## Zymomonas mobilis ZMO1131, Cyclase/dehydrase

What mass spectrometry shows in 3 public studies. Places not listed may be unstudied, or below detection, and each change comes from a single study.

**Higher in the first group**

Zymomonas mobilis ZM4 cultures in minimal glucose medium; oxygen exposure for 60 min vs anaerobic time zero: 1.6× (n=3)
Zymomonas mobilis ZM4 cultures in minimal glucose medium; oxygen exposure for 120 min vs anaerobic time zero: 1.9× (n=3)
Zymomonas mobilis ZM4 cells grown in rich medium with glucose; aerobic vs anaerobic growth, rich medium, stationary phase: 2.3× (n=3)
Zymomonas mobilis ZM4 cultures grown anaerobically; 100% hydrolysate vs minimal medium: 2.3× (n=3)
Zymomonas mobilis ZM4 cultures grown anaerobically; 0.15 M isobutanol vs untreated minimal medium: 1.6× (n=4)